**Cricetulus griseus m7GpppX diphosphatase (Dcps)**

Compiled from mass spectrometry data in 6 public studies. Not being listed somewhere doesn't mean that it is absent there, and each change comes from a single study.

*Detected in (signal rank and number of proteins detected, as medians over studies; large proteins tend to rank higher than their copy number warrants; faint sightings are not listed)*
CHO-K1 cells; rank 670 of 3700 (4 studies, 420 to 900)
CHO cells; rank 760 of 1100 (1 study)
CHO-K1GS cells; rank 2100 of 4700 (1 study)

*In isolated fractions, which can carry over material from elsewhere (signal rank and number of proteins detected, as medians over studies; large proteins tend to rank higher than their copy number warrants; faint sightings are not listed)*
CHO cells, culture medium; rank 400 of 1400 (1 study)

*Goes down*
concentrated feed (hyperosmolality) vs control medium addition, day 6, in CHO DP-12 cells in fed-batch suspension culture, day 6: 2.5-fold (n=4)